## Bacillus subtilis argS (Arginine--tRNA ligase)

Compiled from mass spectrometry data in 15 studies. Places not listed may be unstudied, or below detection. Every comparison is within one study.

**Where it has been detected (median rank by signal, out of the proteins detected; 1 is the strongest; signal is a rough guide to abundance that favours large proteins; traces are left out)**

* spores and germinating cells; #71 of 1500 (1 study)
* spores; #130 of 1500 (2 studies, 110 to 150)
* pellicle biofilm; #210 of 2500 (1 study)
* cultured cells; #230 of 1600 (9 studies, middle half 140 to 260)

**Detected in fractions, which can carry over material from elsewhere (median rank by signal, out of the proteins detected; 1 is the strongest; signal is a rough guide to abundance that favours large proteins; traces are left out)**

* cultured cells, culture medium; #12 of 120 (1 study)
* cultured cells, soluble fraction; #140 of 1700 (1 study)
* cultured cells, cytosol; #250 of 930 (2 studies, 190 to 320)